## At3g51120 – Zinc finger CCCH domain-containing protein 44 in Arabidopsis thaliana

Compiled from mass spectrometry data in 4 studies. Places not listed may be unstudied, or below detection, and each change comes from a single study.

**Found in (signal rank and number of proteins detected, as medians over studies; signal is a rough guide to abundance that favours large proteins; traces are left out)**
  seedling [#3100 of 5800 (1 study)]

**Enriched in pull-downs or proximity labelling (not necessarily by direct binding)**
  streptavidin pull-downs from 10-day-old Arabidopsis thaliana seedlings; ACINUS-TurboID vs TurboID-YFP control: 4.4× (n=3)
  streptavidin pull-downs from 10-day-old Arabidopsis thaliana seedlings; ACINUSΔRSB-TurboID vs TurboID-YFP control: 5.6× (n=3)
  streptavidin pull-downs from 10-day-old Arabidopsis thaliana seedlings; PININ-TurboID vs TurboID-YFP control: quantified only in PININ-TurboID (n=3)
  biotin-labelled streptavidin pull-downs from transgenic Arabidopsis thaliana seedlings expressing nuclear TurboID-YFP; histone H2B-TurboID pull-down vs nuclear TurboID-YFP control: 2.9× (n=3)
  GFP-trap pull-downs from nuclei of Arabidopsis thaliana shoot tissue; CHR4 pull-down vs YFP alone: quantified only in CHR4 bait (n=3)
  GFP-trap pull-downs from nuclei of Arabidopsis thaliana shoot tissue; AP1 pull-down vs YFP alone: quantified only in AP1 bait (n=3)